## Proteome of ATRA-differentiated human NB4 promyelocytic leukemia cells (rows 1–480 of 3840)

NB4 is a human acute promyelocytic leukemia cell line carrying the PML-RARA fusion; treatment with all-trans retinoic acid for a week drives it to mature into neutrophil-like cells. Whole-cell lysates of the parental, unmodified line were digested and analysed by label-free mass spectrometry.

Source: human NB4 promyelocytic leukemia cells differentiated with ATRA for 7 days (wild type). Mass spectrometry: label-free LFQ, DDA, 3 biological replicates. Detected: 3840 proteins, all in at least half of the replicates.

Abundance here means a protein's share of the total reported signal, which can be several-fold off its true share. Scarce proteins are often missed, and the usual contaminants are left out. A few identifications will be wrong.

GAPDH (Glyceraldehyde-3-phosphate dehydrogenase): 1.9%; TGM2 (Protein-glutamine gamma-glutamyltransferase 2): 1.8%; S100A9 (Protein S100-A9): 1.4%; MYH9 (Myosin-9): 1.4%; HSPD1 (60 kDa heat shock protein, mitochondrial): 1.3%; H4C1 (Histone H4): 1.3%; LCP1 (Plastin-2): 1.2%; PGK1 (Phosphoglycerate kinase 1): 1.2%; EEF1A1/EEF1A1P5 (Elongation factor 1-alpha 1): 1.2%; PGD (6-phosphogluconate dehydrogenase, decarboxylating): 1.2%; ENO1 (Alpha-enolase): 1.1%; PGAM1 (Phosphoglycerate mutase 1): 1%; TKT (Transketolase): 1%; PPIA (Peptidyl-prolyl cis-trans isomerase A): 0.88%; MPO (Myeloperoxidase): 0.79%; S100A8 (Protein S100-A8): 0.74%; TPI1 (Triosephosphate isomerase): 0.72%; CTSD (Cathepsin D): 0.72%; LDHB (L-lactate dehydrogenase B chain): 0.68%.
MDH2 (Malate dehydrogenase, mitochondrial): 0.67%; HSP90AB1 (Heat shock protein HSP 90-beta): 0.67%; HSPA5 (Endoplasmic reticulum chaperone BiP): 0.62%; LDHA (L-lactate dehydrogenase A chain): 0.53%; HNRNPA2B1 (Heterogeneous nuclear ribonucleoproteins A2/B1): 0.52%; HSP90B1 (Endoplasmin): 0.5%; PFN1 (Profilin-1): 0.5%; ALDOA (Fructose-bisphosphate aldolase A): 0.5%; ANXA6 (Annexin A6): 0.49%; HSPA8 (Heat shock cognate 71 kDa protein): 0.47%; VCP (Transitional endoplasmic reticulum ATPase): 0.46%; ATP5F1B (ATP synthase F(1) complex subunit beta, mitochondrial): 0.46%; CFL1 (Cofilin-1): 0.45%; NCF1/NCF1B/NCF1C (Neutrophil cytosol factor 1): 0.45%; HSP90AA1 (Heat shock protein HSP 90-alpha): 0.44%; P4HB (Protein disulfide-isomerase): 0.42%; NPM1 (Nucleophosmin): 0.42%; GSTP1 (Glutathione S-transferase P): 0.42%; HMGB1/HMGB1P1 (High mobility group protein B1): 0.4%.
MSN (Moesin): 0.4%; PDIA3 (Protein disulfide-isomerase A3): 0.37%; EHD1 (EH domain-containing protein 1): 0.37%; PYGL (Glycogen phosphorylase, liver form): 0.37%; NCL (Nucleolin): 0.36%; LTA4H (Leukotriene A-4 hydrolase): 0.36%; TLN1 (Talin-1): 0.34%; STAT1 (Signal transducer and activator of transcription 1-alpha/beta): 0.34%; SAMHD1 (Deoxynucleoside triphosphate triphosphohydrolase SAMHD1): 0.33%; EEF2 (Elongation factor 2): 0.33%; CALR (Calreticulin): 0.32%; HNRNPU (Heterogeneous nuclear ribonucleoprotein U): 0.32%; XRCC6 (X-ray repair cross-complementing protein 6): 0.31%; FASN (Fatty acid synthase): 0.31%; CORO1A (Coronin-1A): 0.31%; WARS1 (Tryptophan--tRNA ligase, cytoplasmic): 0.3%; CAPG (Macrophage-capping protein): 0.29%; YWHAZ (14-3-3 protein zeta/delta): 0.29%; HNRNPM (Heterogeneous nuclear ribonucleoprotein M): 0.28%.
LMNB1 (Lamin-B1): 0.26%; PRKDC (DNA-dependent protein kinase catalytic subunit): 0.26%; MYL6 (Myosin light polypeptide 6): 0.26%; LAP3 (Cytosol aminopeptidase): 0.25%; CLTC (Clathrin heavy chain 1): 0.25%; GPI (Glucose-6-phosphate isomerase): 0.25%; ATP5F1A (ATP synthase F(1) complex subunit alpha, mitochondrial): 0.25%; KPNB1 (Importin subunit beta-1): 0.24%; XRCC5 (X-ray repair cross-complementing protein 5): 0.24%; NAMPT (Nicotinamide phosphoribosyltransferase): 0.24%; HSPA9 (Stress-70 protein, mitochondrial): 0.24%; UBA1 (Ubiquitin-like modifier-activating enzyme 1): 0.24%; S100B (Protein S100-B): 0.23%; IQGAP1 (Ras GTPase-activating-like protein IQGAP1): 0.23%; PSAP (Prosaposin): 0.23%; WDR1 (WD repeat-containing protein 1): 0.21%; STIP1 (Stress-induced-phosphoprotein 1): 0.21%; ITGB2 (Integrin beta-2): 0.21%; CCT5 (T-complex protein 1 subunit epsilon): 0.21%.
HNRNPD (Heterogeneous nuclear ribonucleoprotein D0): 0.21%; TXN (Thioredoxin): 0.2%; NAPA (Alpha-soluble NSF attachment protein): 0.2%; MYL12A/MYL12B/MYL9 (Myosin regulatory light chain 12A): 0.2%; CCT3 (T-complex protein 1 subunit gamma): 0.2%; HADHA (Trifunctional enzyme subunit alpha, mitochondrial): 0.2%; PNP (Purine nucleoside phosphorylase): 0.2%; CCT6A (T-complex protein 1 subunit zeta): 0.19%; PTPN6 (Tyrosine-protein phosphatase non-receptor type 6): 0.19%; PRDX5 (Peroxiredoxin-5, mitochondrial): 0.19%; ILF3 (Interleukin enhancer-binding factor 3): 0.19%; HMGB2 (High mobility group protein B2): 0.18%; GSN (Gelsolin): 0.18%; TAGLN2 (Transgelin-2): 0.18%; ARHGDIB (Rho GDP-dissociation inhibitor 2): 0.18%; DBI (Acyl-CoA-binding protein): 0.18%; YWHAE (14-3-3 protein epsilon): 0.18%; CANX (Calnexin): 0.18%; ERP29 (Endoplasmic reticulum resident protein 29): 0.18%.
CCT8 (T-complex protein 1 subunit theta): 0.17%; ACTR3 (Actin-related protein 3): 0.17%; RETN (Resistin): 0.17%; DYNC1H1 (Cytoplasmic dynein 1 heavy chain 1): 0.17%; TCP1 (T-complex protein 1 subunit alpha): 0.17%; MIF (Macrophage migration inhibitory factor): 0.17%; CCT2 (T-complex protein 1 subunit beta): 0.17%; TUBB (Tubulin beta chain): 0.16%; SYNCRIP (Heterogeneous nuclear ribonucleoprotein Q): 0.16%; MYO1F (Unconventional myosin-If): 0.16%; PSME1 (Proteasome activator complex subunit 1): 0.16%; ABRACL (Costars family protein ABRACL): 0.16%; RAN (GTP-binding nuclear protein Ran): 0.15%; LSP1 (Lymphocyte-specific protein 1): 0.15%; B2M (Beta-2-microglobulin): 0.15%; ACTN1 (Alpha-actinin-1): 0.15%; GSTO1 (Glutathione S-transferase omega-1): 0.15%; MATR3 (Matrin-3): 0.15%; CLIC1 (Chloride intracellular channel protein 1): 0.15%.
PPIB (Peptidyl-prolyl cis-trans isomerase B): 0.15%; GANAB (Neutral alpha-glucosidase AB): 0.14%; DHX9 (ATP-dependent RNA helicase A): 0.14%; PARK7 (Parkinson disease protein 7): 0.14%; LRPPRC (Leucine-rich PPR motif-containing protein, mitochondrial): 0.14%; PEBP1 (Phosphatidylethanolamine-binding protein 1): 0.14%; HNRNPK (Heterogeneous nuclear ribonucleoprotein K): 0.14%; VIM (Vimentin): 0.14%; RPLP2 (Large ribosomal subunit protein P2): 0.14%; ACLY (ATP-citrate synthase): 0.14%; CALM3/CALM2/CALM1 (Calmodulin-3): 0.14%; PDIA6 (Protein disulfide-isomerase A6): 0.14%; FERMT3 (Fermitin family homolog 3): 0.14%; ANXA5 (Annexin A5): 0.14%; ANP32A (Acidic leucine-rich nuclear phosphoprotein 32 family member A): 0.14%; ANXA1 (Annexin A1): 0.13%; PLEK (Pleckstrin): 0.13%; CCT4 (T-complex protein 1 subunit delta): 0.13%; RPS3A (Small ribosomal subunit protein eS1): 0.13%.
EEF1G (Elongation factor 1-gamma): 0.13%; SERPINB1 (Leukocyte elastase inhibitor): 0.13%; PCNA (Proliferating cell nuclear antigen): 0.13%; ATIC (Bifunctional purine biosynthesis protein ATIC): 0.13%; HCLS1 (Hematopoietic lineage cell-specific protein): 0.13%; PCBP1 (Poly(rC)-binding protein 1): 0.13%; VCL (Vinculin): 0.13%; RPL10A (Large ribosomal subunit protein uL1): 0.13%; CSE1L (Exportin-2): 0.12%; TALDO1 (Transaldolase): 0.12%; CYBB (NADPH oxidase 2): 0.12%; ACTR2 (Actin-related protein 2): 0.12%; CCT7 (T-complex protein 1 subunit eta): 0.12%; RPL6 (Large ribosomal subunit protein eL6): 0.12%; RPS4X (Small ribosomal subunit protein eS4, X isoform): 0.12%; OAS3 (2'-5'-oligoadenylate synthase 3): 0.12%; TUFM (Elongation factor Tu, mitochondrial): 0.12%; RPL4 (Large ribosomal subunit protein uL4): 0.12%; RPN1 (Dolichyl-diphosphooligosaccharide--protein glycosyltransferase subunit 1): 0.12%.
ALOX5AP (Arachidonate 5-lipoxygenase-activating protein): 0.12%; MACROH2A1 (Core histone macro-H2A.1): 0.12%; PRPF8 (Pre-mRNA-processing-splicing factor 8): 0.12%; YWHAG (14-3-3 protein gamma): 0.12%; CAT (Catalase): 0.12%; SFPQ (Splicing factor, proline- and glutamine-rich): 0.12%; RPSA (Small ribosomal subunit protein uS2): 0.11%; DYSF (Dysferlin): 0.11%; RPL3 (Large ribosomal subunit protein uL3): 0.11%; PA2G4 (Proliferation-associated protein 2G4): 0.11%; CAP1 (Adenylyl cyclase-associated protein 1): 0.11%; PPA1 (Inorganic pyrophosphatase): 0.11%; CAPZA1 (F-actin-capping protein subunit alpha-1): 0.11%; MNDA (Myeloid cell nuclear differentiation antigen): 0.11%; PRDX3 (Thioredoxin-dependent peroxide reductase, mitochondrial): 0.11%; PSME2 (Proteasome activator complex subunit 2): 0.11%; EIF4A1 (Eukaryotic initiation factor 4A-I): 0.11%; PPP2R1A (Serine/threonine-protein phosphatase 2A 65 kDa regulatory subunit A alpha isoform): 0.11%; PDCD6IP (Programmed cell death 6-interacting protein): 0.11%.
POR (NADPH--cytochrome P450 reductase): 0.11%; HPCAL1 (Hippocalcin-like protein 1): 0.11%; RPS12 (Small ribosomal subunit protein eS12): 0.11%; SSB (Lupus La protein): 0.11%; GCN1 (Stalled ribosome sensor GCN1): 0.1%; RACK1 (Small ribosomal subunit protein RACK1): 0.1%; MTHFD1 (C-1-tetrahydrofolate synthase, cytoplasmic): 0.1%; PTPRC (Receptor-type tyrosine-protein phosphatase C): 0.1%; PTGES3 (Prostaglandin E synthase 3): 0.1%; PSMA5 (Proteasome subunit alpha type-5): 0.1%; HADHB (Trifunctional enzyme subunit beta, mitochondrial): 0.1%; PTBP1 (Polypyrimidine tract-binding protein 1): 0.1%; AHCY (Adenosylhomocysteinase): 0.1%; IDH2 (Isocitrate dehydrogenase [NADP], mitochondrial): 0.1%; TPT1 (Translationally-controlled tumor protein): 0.1%; H2AZ2/H2AZ1 (Histone H2A.V): 0.099%; SNRNP200 (U5 small nuclear ribonucleoprotein 200 kDa helicase): 0.099%; SHMT2 (Serine hydroxymethyltransferase, mitochondrial): 0.098%; AARS1 (Alanine--tRNA ligase, cytoplasmic): 0.097%.
GLUD1/GLUD2 (Glutamate dehydrogenase 1, mitochondrial): 0.096%; YWHAB (14-3-3 protein beta/alpha): 0.096%; HSPA1B/HSPA1A (Heat shock 70 kDa protein 1B): 0.095%; ACTN4 (Alpha-actinin-4): 0.094%; ACSL1 (Long-chain-fatty-acid--CoA ligase 1): 0.093%; ICAM1 (Intercellular adhesion molecule 1): 0.093%; EPRS1 (Bifunctional glutamate/proline--tRNA ligase): 0.093%; H1-5 (Histone H1.5): 0.093%; UBE2N/UBE2NL (Ubiquitin-conjugating enzyme E2 N): 0.093%; EEF1B2 (Elongation factor 1-beta): 0.092%; S100A11 (Protein S100-A11): 0.092%; PADI2 (Protein-arginine deiminase type-2): 0.091%; GOT1 (Aspartate aminotransferase, cytoplasmic): 0.09%; RPLP1 (Large ribosomal subunit protein P1): 0.09%; CES1 (Liver carboxylesterase 1): 0.09%; RPLP0/RPLP0P6 (Large ribosomal subunit protein uL10): 0.089%; AK2 (Adenylate kinase 2, mitochondrial): 0.089%; PRKCSH (Glucosidase 2 subunit beta): 0.089%; APEX1 (DNA repair nuclease/redox regulator APEX1): 0.089%.
EIF5A/EIF5AL1 (Eukaryotic translation initiation factor 5A-1): 0.088%; RPS2 (Small ribosomal subunit protein uS5): 0.088%; ILF2 (Interleukin enhancer-binding factor 2): 0.087%; RPS3 (Small ribosomal subunit protein uS3): 0.087%; HSPA4 (Heat shock 70 kDa protein 4): 0.087%; RPS9 (Small ribosomal subunit protein uS4): 0.087%; DDX5 (Probable ATP-dependent RNA helicase DDX5): 0.086%; ADA (Adenosine deaminase): 0.086%; SUB1 (Activated RNA polymerase II transcriptional coactivator p15): 0.086%; RPL17 (Large ribosomal subunit protein uL22): 0.085%; GNAI2 (Guanine nucleotide-binding protein G(i) subunit alpha-2): 0.085%; PRDX6 (Peroxiredoxin-6): 0.085%; HYOU1 (Hypoxia up-regulated protein 1): 0.085%; ACO2 (Aconitate hydratase, mitochondrial): 0.085%; SET/SETSIP (Protein SET): 0.085%; RPS13 (Small ribosomal subunit protein uS15): 0.084%; RPL5 (Large ribosomal subunit protein uL18): 0.083%; IFIT3 (Interferon-induced protein with tetratricopeptide repeats 3): 0.083%; ARPC3 (Actin-related protein 2/3 complex subunit 3): 0.083%.
PGM2 (Phosphopentomutase): 0.082%; RAB11B/RAB11A (Ras-related protein Rab-11B): 0.081%; LBR (Delta(14)-sterol reductase LBR): 0.081%; RPS8 (Small ribosomal subunit protein eS8): 0.081%; SND1 (Staphylococcal nuclease domain-containing protein 1): 0.081%; GDI2 (Rab GDP dissociation inhibitor beta): 0.081%; ACAT2 (Acetyl-CoA acetyltransferase, cytosolic): 0.081%; PYCARD (Apoptosis-associated speck-like protein containing a CARD): 0.08%; NPEPPS (Puromycin-sensitive aminopeptidase): 0.08%; SLC25A5 (ADP/ATP translocase 2): 0.08%; COTL1 (Coactosin-like protein): 0.079%; DLD (Dihydrolipoyl dehydrogenase, mitochondrial): 0.079%; NUMA1 (Nuclear mitotic apparatus protein 1): 0.079%; ANP32B (Acidic leucine-rich nuclear phosphoprotein 32 family member B): 0.078%; HSPH1 (Heat shock protein 105 kDa): 0.078%; TMSB4X (Thymosin beta-4): 0.077%; CAND1 (Cullin-associated NEDD8-dissociated protein 1): 0.077%; DDX17 (Probable ATP-dependent RNA helicase DDX17): 0.077%; G6PD (Glucose-6-phosphate 1-dehydrogenase): 0.077%.
NONO (Non-POU domain-containing octamer-binding protein): 0.077%; GTF2I (General transcription factor II-I): 0.076%; RNF213 (E3 ubiquitin-protein ligase RNF213): 0.076%; MT-CO2 (Cytochrome c oxidase subunit 2): 0.074%; EIF4A3 (Eukaryotic initiation factor 4A-III): 0.074%; VDAC1 (Non-selective voltage-gated ion channel VDAC1): 0.073%; SOD1 (Superoxide dismutase [Cu-Zn]): 0.073%; CDC37 (Hsp90 co-chaperone Cdc37): 0.073%; RPS17 (Small ribosomal subunit protein eS17): 0.073%; NME2 (Nucleoside diphosphate kinase B): 0.073%; YWHAQ (14-3-3 protein theta): 0.073%; ALYREF (THO complex subunit 4): 0.072%; RPL7A (Large ribosomal subunit protein eL8): 0.072%; PSMB1 (Proteasome subunit beta type-1): 0.072%; HNRNPA3 (Heterogeneous nuclear ribonucleoprotein A3): 0.071%; HNRNPR (Heterogeneous nuclear ribonucleoprotein R): 0.071%; ARPC2 (Actin-related protein 2/3 complex subunit 2): 0.071%; PARP1 (Poly [ADP-ribose] polymerase 1): 0.071%; RPL15 (Large ribosomal subunit protein eL15): 0.07%.
RPL19 (Large ribosomal subunit protein eL19): 0.07%; RPS5 (Small ribosomal subunit protein uS7): 0.07%; YARS1 (Tyrosine--tRNA ligase, cytoplasmic): 0.07%; RPL12 (Large ribosomal subunit protein uL11): 0.07%; LGALS1 (Galectin-1): 0.07%; HDGF (Hepatoma-derived growth factor): 0.069%; EFTUD2 (116 kDa U5 small nuclear ribonucleoprotein component): 0.069%; MDH1 (Malate dehydrogenase, cytoplasmic): 0.069%; STOML2 (Stomatin-like protein 2, mitochondrial): 0.069%; EIF3A (Eukaryotic translation initiation factor 3 subunit A): 0.069%; IDH3A (Isocitrate dehydrogenase [NAD] subunit alpha, mitochondrial): 0.069%; PHB1 (Prohibitin 1): 0.068%; HINT1 (Adenosine 5'-monophosphoramidase HINT1): 0.068%; HNRNPUL2 (Heterogeneous nuclear ribonucleoprotein U-like protein 2): 0.068%; DDOST (Dolichyl-diphosphooligosaccharide--protein glycosyltransferase 48 kDa subunit): 0.068%; RPL7 (Large ribosomal subunit protein uL30): 0.068%; ACAT1 (Acetyl-CoA acetyltransferase, mitochondrial): 0.068%; SRSF1 (Serine/arginine-rich splicing factor 1): 0.068%; UQCRC1 (Cytochrome b-c1 complex subunit 1, mitochondrial): 0.067%.
TRIM28 (Transcription intermediary factor 1-beta): 0.067%; SRSF3 (Serine/arginine-rich splicing factor 3): 0.067%; HSD17B10 (3-hydroxyacyl-CoA dehydrogenase type-2): 0.066%; DARS1 (Aspartate--tRNA ligase, cytoplasmic): 0.066%; PSMA7 (Proteasome subunit alpha type-7): 0.066%; MYO1G (Unconventional myosin-Ig): 0.066%; HNRNPAB (Heterogeneous nuclear ribonucleoprotein A/B): 0.066%; KHDRBS1 (KH domain-containing, RNA-binding, signal transduction-associated protein 1): 0.065%; PSMB8 (Proteasome subunit beta type-8): 0.065%; UGGT1 (UDP-glucose:glycoprotein glucosyltransferase 1): 0.065%; SMC3 (Structural maintenance of chromosomes protein 3): 0.065%; ITGAM (Integrin alpha-M): 0.065%; RPS6 (Small ribosomal subunit protein eS6): 0.064%; LRRC59 (Leucine-rich repeat-containing protein 59): 0.064%; RPS25 (Small ribosomal subunit protein eS25): 0.064%; IFIT1 (Antiviral innate immune response effector IFIT1): 0.064%; HNRNPH3 (Heterogeneous nuclear ribonucleoprotein H3): 0.064%; HNRNPA0 (Heterogeneous nuclear ribonucleoprotein A0): 0.064%; RAC2 (Ras-related C3 botulinum toxin substrate 2): 0.063%.
UQCRC2 (Cytochrome b-c1 complex subunit 2, mitochondrial): 0.063%; PHB2 (Prohibitin-2): 0.063%; LAMP2 (Lysosome-associated membrane glycoprotein 2): 0.062%; RPS18 (Small ribosomal subunit protein uS13): 0.062%; PRDX1 (Peroxiredoxin-1): 0.062%; KARS1 (Lysine--tRNA ligase): 0.062%; RAB7A (Ras-related protein Rab-7a): 0.062%; IDH1 (Isocitrate dehydrogenase [NADP] cytoplasmic): 0.061%; RANBP1 (Ran-specific GTPase-activating protein): 0.061%; GNS (N-acetylglucosamine-6-sulfatase): 0.061%; GART (Trifunctional purine biosynthetic protein adenosine-3): 0.061%; XPO1 (Exportin-1): 0.06%; MCM4 (DNA replication licensing factor MCM4): 0.06%; ISG15 (Ubiquitin-like protein ISG15): 0.06%; PLCG2 (1-phosphatidylinositol 4,5-bisphosphate phosphodiesterase gamma-2): 0.06%; RUVBL1 (RuvB-like 1): 0.06%; IMPDH2 (Inosine-5'-monophosphate dehydrogenase 2): 0.059%; FEN1 (Flap endonuclease 1): 0.059%; FH (Fumarate hydratase, mitochondrial): 0.059%.
CD44 (CD44 antigen): 0.059%; NCF2 (Neutrophil cytosol factor 2): 0.059%; SF3B3 (Splicing factor 3B subunit 3): 0.059%; GLO1 (Lactoylglutathione lyase): 0.059%; GBE1 (1,4-alpha-glucan-branching enzyme): 0.058%; RPL24 (Large ribosomal subunit protein eL24): 0.058%; VDAC2 (Non-selective voltage-gated ion channel VDAC2): 0.058%; HNRNPL (Heterogeneous nuclear ribonucleoprotein L): 0.058%; CYCS (Cytochrome c): 0.058%; RPS19 (Small ribosomal subunit protein eS19): 0.058%; CA2 (Carbonic anhydrase 2): 0.058%; RPN2 (Dolichyl-diphosphooligosaccharide--protein glycosyltransferase subunit 2): 0.058%; PRAM1 (PML-RARA-regulated adapter molecule 1): 0.058%; CALU (Calumenin): 0.057%; RPS20 (Small ribosomal subunit protein uS10): 0.057%; DDX3X (ATP-dependent RNA helicase DDX3X): 0.057%; RPS7 (Small ribosomal subunit protein eS7): 0.057%; ARPC1B (Actin-related protein 2/3 complex subunit 1B): 0.057%; COPA (Coatomer subunit alpha): 0.056%.
DNAJA1 (DnaJ homolog subfamily A member 1): 0.056%; ATP6V1B2 (V-type proton ATPase subunit B, brain isoform): 0.056%; NHERF1 (Na(+)/H(+) exchange regulatory cofactor NHE-RF1): 0.055%; ST13/ST13P5/ST13P4 (Hsc70-interacting protein): 0.055%; DBNL (Drebrin-like protein): 0.055%; MCM3 (DNA replication licensing factor MCM3): 0.055%; KHSRP (Far upstream element-binding protein 2): 0.055%; IQGAP2 (Ras GTPase-activating-like protein IQGAP2): 0.055%; TUBB8 (Tubulin beta-8 chain): 0.055%; GOT2 (Aspartate aminotransferase, mitochondrial): 0.055%; SERPINB2 (Plasminogen activator inhibitor 2): 0.055%; ARHGDIA (Rho GDP-dissociation inhibitor 1): 0.055%; C1QBP (Complement component 1 Q subcomponent-binding protein, mitochondrial): 0.055%; ANPEP (Aminopeptidase N): 0.055%; SMC1A (Structural maintenance of chromosomes protein 1A): 0.055%; EZR (Ezrin): 0.054%; ACSL4 (Long-chain-fatty-acid--CoA ligase 4): 0.054%; RAVER1 (Ribonucleoprotein PTB-binding 1): 0.054%; RPL23 (Large ribosomal subunit protein uL14): 0.054%.
RARS1 (Arginine--tRNA ligase, cytoplasmic): 0.054%; NUTF2 (Nuclear transport factor 2): 0.054%; GALM (Galactose mutarotase): 0.053%; INPP5D (Phosphatidylinositol 3,4,5-trisphosphate 5-phosphatase 1): 0.053%; ARPC4 (Actin-related protein 2/3 complex subunit 4): 0.053%; SH3BGRL (Adapter SH3BGRL): 0.053%; SF3B1 (Splicing factor 3B subunit 1): 0.053%; TPR (Nucleoprotein TPR): 0.053%; RPS28 (Small ribosomal subunit protein eS28): 0.053%; PAICS (Bifunctional phosphoribosylaminoimidazole carboxylase/phosphoribosylaminoimidazole succinocarboxamide synthetase): 0.053%; SERBP1 (SERPINE1 mRNA-binding protein 1): 0.053%; U2AF2 (Splicing factor U2AF 65 kDa subunit): 0.052%; TXNRD1 (Thioredoxin reductase 1, cytoplasmic): 0.052%; BANF1 (Barrier-to-autointegration factor): 0.052%; ACAA2 (3-ketoacyl-CoA thiolase, mitochondrial): 0.052%; MARS1 (Methionine--tRNA ligase, cytoplasmic): 0.052%; DHX15 (ATP-dependent RNA helicase DHX15): 0.051%; ANXA11 (Annexin A11): 0.051%; STING1 (Stimulator of interferon genes protein): 0.051%.
TARS1 (Threonine--tRNA ligase 1, cytoplasmic): 0.051%; ELAVL1 (ELAV-like protein 1): 0.051%; OLA1 (Obg-like ATPase 1): 0.051%; NARS1 (Asparagine--tRNA ligase, cytoplasmic): 0.05%; PSMD2 (26S proteasome non-ATPase regulatory subunit 2): 0.05%; IARS1 (Isoleucine--tRNA ligase, cytoplasmic): 0.05%; COX5A (Cytochrome c oxidase subunit 5A, mitochondrial): 0.05%; CBX3 (Chromobox protein homolog 3): 0.05%; DDX21 (Nucleolar RNA helicase 2): 0.05%; VPS35 (Vacuolar protein sorting-associated protein 35): 0.05%; CTSC (Dipeptidyl peptidase 1): 0.049%; UGP2 (UTP--glucose-1-phosphate uridylyltransferase): 0.049%; LAMTOR5 (Ragulator complex protein LAMTOR5): 0.049%; HK2 (Hexokinase-2): 0.049%; TOP1 (DNA topoisomerase 1): 0.049%; RIGI (Antiviral innate immune response receptor RIG-I): 0.049%; ITPR2 (Inositol 1,4,5-trisphosphate-gated calcium channel ITPR2): 0.049%; GRN (Progranulin): 0.049%; NOP56 (Nucleolar protein 56): 0.049%.
COPG1 (Coatomer subunit gamma-1): 0.049%; PSMA6 (Proteasome subunit alpha type-6): 0.048%; USP5 (Ubiquitin carboxyl-terminal hydrolase 5): 0.048%; SRSF9 (Serine/arginine-rich splicing factor 9): 0.048%; RECQL (ATP-dependent DNA helicase Q1): 0.048%; GCA (Grancalcin): 0.048%; EIF2S3/EIF2S3B (Eukaryotic translation initiation factor 2 subunit 3): 0.048%; SERPINH1 (Serpin H1): 0.048%; RNH1 (Ribonuclease inhibitor): 0.048%; OTUB1 (Ubiquitin thioesterase OTUB1): 0.048%; SF3B2 (Splicing factor 3B subunit 2): 0.048%; MCM7 (DNA replication licensing factor MCM7): 0.047%; COPB1 (Coatomer subunit beta): 0.047%; GARS1 (Glycine--tRNA ligase): 0.047%; SSRP1 (FACT complex subunit SSRP1): 0.047%; TTLL12 (Tubulin--tyrosine ligase-like protein 12): 0.047%; MAT2A (S-adenosylmethionine synthase isoform type-2): 0.047%; CNPY3 (Protein canopy homolog 3): 0.047%; CAPZA2 (F-actin-capping protein subunit alpha-2): 0.047%.
EIF3B (Eukaryotic translation initiation factor 3 subunit B): 0.047%; SPTAN1 (Spectrin alpha chain, non-erythrocytic 1): 0.046%; CSTB (Cystatin-B): 0.046%; SNRPD1 (Small nuclear ribonucleoprotein Sm D1): 0.046%; SQOR (Sulfide:quinone oxidoreductase, mitochondrial): 0.046%; PSMD11 (26S proteasome non-ATPase regulatory subunit 11): 0.046%; PCMT1 (Protein-L-isoaspartate(D-aspartate) O-methyltransferase): 0.046%; PSMC3 (26S proteasome regulatory subunit 6A): 0.045%; RAP1B/RAP1BL (Ras-related protein Rap-1b): 0.045%; VAMP8 (Vesicle-associated membrane protein 8): 0.045%; DDT/DDTL (D-dopachrome decarboxylase): 0.045%; ATP6V1A (V-type proton ATPase catalytic subunit A): 0.045%; CYRIB (CYFIP-related Rac1 interactor B): 0.045%; MCM5 (DNA replication licensing factor MCM5): 0.045%; HSPE1 (10 kDa heat shock protein, mitochondrial): 0.045%; STXBP2 (Syntaxin-binding protein 2): 0.045%; RNPEP (Aminopeptidase B): 0.045%; TPD52L2 (Tumor protein D54): 0.044%; RPL27A (Large ribosomal subunit protein uL15): 0.044%.
DCTN2 (Dynactin subunit 2): 0.044%; RUVBL2 (RuvB-like 2): 0.044%; ARPC5 (Actin-related protein 2/3 complex subunit 5): 0.044%; GSR (Glutathione reductase, mitochondrial): 0.044%; OSTF1 (Osteoclast-stimulating factor 1): 0.044%; PSMA1 (Proteasome subunit alpha type-1): 0.043%; DDX1 (ATP-dependent RNA helicase DDX1): 0.043%; FSCN1 (Fascin): 0.043%; SKAP2 (Src kinase-associated phosphoprotein 2): 0.043%; PLIN3 (Perilipin-3): 0.043%; SOD2 (Superoxide dismutase [Mn], mitochondrial): 0.043%; LASP1 (LIM and SH3 domain protein 1): 0.043%; RPL14 (Large ribosomal subunit protein eL14): 0.043%; RHOG (Rho-related GTP-binding protein RhoG): 0.043%; ECHS1 (Enoyl-CoA hydratase, mitochondrial): 0.043%; FUBP1 (Far upstream element-binding protein 1): 0.042%; DNM1L (Dynamin-1-like protein): 0.042%; OAS2 (2'-5'-oligoadenylate synthase 2): 0.042%; UBE2L3/UBE2L5 (Ubiquitin-conjugating enzyme E2 L3): 0.042%.
CTSB (Cathepsin B): 0.042%; ARF1/ARF3 (ADP-ribosylation factor 1): 0.042%; NSF (Vesicle-fusing ATPase): 0.042%; FKBP4 (Peptidyl-prolyl cis-trans isomerase FKBP4): 0.041%; RPS11 (Small ribosomal subunit protein uS17): 0.041%; TUBA4A (Tubulin alpha-4A chain): 0.041%; SF3A1 (Splicing factor 3A subunit 1): 0.041%; RPL21 (Large ribosomal subunit protein eL21): 0.041%; APRT (Adenine phosphoribosyltransferase): 0.041%; AIP (AH receptor-interacting protein): 0.041%; SH3BP1/BARGIN (SH3 domain-binding protein 1): 0.041%; RPS16 (Small ribosomal subunit protein uS9): 0.041%; XPNPEP1 (Xaa-Pro aminopeptidase 1): 0.041%; CAD (Multifunctional protein CAD): 0.041%; NSUN2 (RNA cytosine C(5)-methyltransferase NSUN2): 0.041%; HNRNPF (Heterogeneous nuclear ribonucleoprotein F): 0.041%; NAGK (N-acetyl-D-glucosamine kinase): 0.04%; PSMC6 (26S proteasome regulatory subunit 10B): 0.04%; TXNDC5 (Thioredoxin domain-containing protein 5): 0.04%.
LONP1 (Lon protease homolog, mitochondrial): 0.04%; RBM39 (RNA-binding protein 39): 0.04%; IGF2BP1 (Insulin-like growth factor 2 mRNA-binding protein 1): 0.04%; CACYBP (Calcyclin-binding protein): 0.04%; SNU13 (NHP2-like protein 1): 0.039%.

Besides glycolytic enzymes, chaperones and cytoskeletal proteins, the top includes myeloid proteins such as myeloperoxidase, S100-A8/A9, plastin-2 and the NADPH oxidase component NCF1. Transglutaminase 2, a classic retinoic-acid-induced gene, ranks near the top, which fits the differentiation treatment, although no untreated cells were compared. The percentages are each protein's share of the total signal, not absolute amounts.